F2r (Proteinase-activated receptor 1), Mus musculus

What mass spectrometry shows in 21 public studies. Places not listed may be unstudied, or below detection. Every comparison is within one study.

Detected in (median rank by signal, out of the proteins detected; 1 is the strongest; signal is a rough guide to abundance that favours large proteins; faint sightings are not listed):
  KP-1 cells  no. 1700 of 3600 (1 study)
  T-cell blasts  no. 1800 of 4100 (1 study)
  KPK cells  no. 2000 of 3700 (1 study)
  lymph node fibroblastic reticular cells  no. 1800 of 2800 (1 study)
  Ba/F3 cells  no. 2800 of 5700 (1 study)
  glomeruli  no. 5000 of 9700 (1 study)
  mast cells  no. 4200 of 6600 (1 study)
  embryonic fibroblasts  no. 4300 of 6400 (5 studies, 1500 to 4700)
  podocytes  no. 4900 of 7400 (1 study)

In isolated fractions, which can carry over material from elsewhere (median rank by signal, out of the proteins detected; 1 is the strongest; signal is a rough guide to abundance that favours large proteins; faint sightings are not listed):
  T-cell blasts, T-cell immunological synaptosomes  no. 720 of 3300 (1 study)
  T-cell blasts, exosomes  no. 720 of 3100 (1 study)

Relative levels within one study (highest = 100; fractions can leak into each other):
  fractions of 4T1 cells: small extracellular vesicles 100, motile vesicles 28, blebbisomes 24, 2800 g pellet 15, down to large extracellular vesicles 12

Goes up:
  mouse embryonic fibroblasts and early iPSC colonies during reprogramming with Yamanaka factors; CYLD-deficient vs wild-type, day 3 of reprogramming: 2.2x (n=3)
  primary hepatocytes isolated from mouse liver, cultured; Lrrc58 siRNA B vs scramble siRNA: 1.6x (n=5)
  liver of male C57BL/6 mice; CCl4 vs olive oil control: 1.4x (n=3)
  cultured primary mouse mast cells; IL-4 vs untreated: 3x (n=4)
  cultured primary mouse mast cells; IgE and IL-4 vs untreated: 4x (n=4)
  cultured primary mouse mast cells; IL-4 and IL-33 vs untreated: 3.4x (n=4)
  cultured primary mouse mast cells; IgE, IL-4 and IL-33 vs untreated: 3.5x (n=4)

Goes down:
  secreted proteins in concentrated culture supernatant of mouse 9091 pancreatic cancer cells; trametinib plus nintedanib (3 days) vs untreated: 1.7x (n=3)
  in vitro activated cytotoxic T lymphocytes from mouse, maintained in IL-2; Usp30 knockout vs wild type, IL-2 maintained: 1.9x (n=4)
  mouse cytotoxic T lymphocytes (CD8+ effector T cells) expanded in culture; anti-CD3 restimulation (4.5 h) vs IL-2 maintained unstimulated, both untreated: 1.8x (n=4)
  mouse embryonic fibroblasts and early iPSC colonies during reprogramming with Yamanaka factors; day 3 vs day 0 of reprogramming, wild-type: 8.7x (n=3)
  mouse embryonic fibroblasts and early iPSC colonies during reprogramming with Yamanaka factors; day 3 vs day 0 of reprogramming, CYLD-deficient: 5.1x (n=3)
  Slc33a1 knockout KPK mouse lung cancer cells; Slc33a1 knockout with empty vector vs Slc33a1 cDNA add-back: 1.9x (n=3)
  Lin-negative leukemia stem cells sorted from spleens of leukemic mice; Slc6a6 (TauT) knockout vs wild type: 2x (n=5)
  liver of male C57BL/6 mice; NPLC0393 vs no NPLC0393, both with CCl4: 1.8x (n=3)
  cultured primary mouse mast cells; IgE and IL-33 vs untreated: 1.6x (n=4)

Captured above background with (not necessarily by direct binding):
  anti-HA pull-downs from immortalized mouse embryonic fibroblasts; LysoTag lysosome IP vs mock IP, wild-type VPS35: 10x (n=6)
  anti-HA pull-downs from immortalized mouse embryonic fibroblasts; LysoTag lysosome IP vs mock IP, VPS35 D620N: 13x (n=6)
  anti-HA pull-downs from homozygous VPS35 D620N knock-in mouse embryonic fibroblasts; LysoTag lysosome IP vs mock IP: 6.8x (n=6)
  anti-HA lysosome immunoprecipitates from mouse Neuro-2a neuroblastoma cells; TMEM192-3xHA anti-HA LysoIP vs untagged background, cells without human APOE: 27x (n=3)
  anti-HA lysosome immunoprecipitates from mouse Neuro-2a neuroblastoma cells; TMEM192-3xHA anti-HA LysoIP vs untagged background, cells expressing human APOE4: 11x (n=3)

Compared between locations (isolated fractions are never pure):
  extracellular vesicles from mouse 4T1 breast cancer cells; MoVes vs small EVs: 3.2x lower (n=3)
  Mus musculus; cranial vs spinal motor neurons, both untreated at 0 h: 1.8x higher (n=2)
  Mus musculus T-cell blasts; exosomes vs parental cell lysate: 10x higher (n=3)
  Mus musculus T-cell blasts; TIS vs parental cell lysate: 8.3x higher (n=3)
  Mus musculus T-cell blasts; exosomes vs parental cell lysate: 2.6x higher (n=3)

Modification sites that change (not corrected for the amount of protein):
  S404 phosphorylation (P30558): mouse Ba/F3 pro-B cells expressing JAK2; ruxolitinib and EPO vs EPO alone, wild-type JAK2: 1.8x lower (n=4)
  S423 phosphorylation (P30558): mouse NMuMG mammary epithelial cells stably expressing the indicated construct; Fgfr2 lacking exon 18 overexpression vs GFP: quantified only in Fgfr2-dE18 (n=4)
  S423 phosphorylation (P30558): mouse NMuMG mammary epithelial cells stably expressing the indicated construct; Fgfr2 lacking exon 18 vs full-length Fgfr2: quantified only in Fgfr2-dE18 (n=4)
  T405 phosphorylation (P30558): mouse Ba/F3 pro-B cells expressing JAK2; JAK2 V617F vs wild-type JAK2, both untreated: 3.4x higher (n=4)
  Y425 phosphotyrosine (P30558): mouse NMuMG mammary epithelial cells stably expressing the indicated construct; Fgfr2 lacking exon 18 vs full-length Fgfr2: 6x higher (n=3)